## Colec12 – Collectin-12, Rattus norvegicus [Q4V885]

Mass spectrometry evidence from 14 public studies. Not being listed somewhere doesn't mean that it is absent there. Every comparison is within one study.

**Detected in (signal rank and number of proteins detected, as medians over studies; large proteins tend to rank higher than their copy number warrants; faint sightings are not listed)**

- biotube graft  rank 360 of 1600 (1 study)
- lung  rank 1500 of 5100 (3 studies, 1000 to 1700)
- spleen  rank 1200 of 2600 (1 study)
- spinal cord  rank 2200 of 7100 (1 study)
- urine  rank 1200 of 1900 (1 study)
- neurointermediate lobe of pituitary  rank 2500 of 7400 (2 studies, 2400 to 2600)
- heart primordium  rank 2500 of 7200 (1 study)
- bone marrow mesenchymal stromal cells  rank 2700 of 7300 (1 study)
- right atrium  rank 2900 of 5700 (1 study)
- left ventricle  rank 2900 of 5400 (1 study)
- right ventricle  rank 3100 of 5300 (1 study)
- heart  rank 3500 of 6700 (1 study)
- primitive heart tube  rank 3800 of 7100 (1 study)
- left atrium  rank 3500 of 5600 (1 study)
- cardiomyocytes  rank 3800 of 5500 (1 study)

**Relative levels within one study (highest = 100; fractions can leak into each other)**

- lung 100, kidney 14, skeletal muscle 12, testis 11
- microvascular fragment spheroids 100

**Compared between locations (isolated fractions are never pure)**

- kidney vs lung, in Rattus norvegicus: 5x lower (n=8, technical repeats)
- lung vs kidney, in Rattus norvegicus: 6.5x higher (n=4)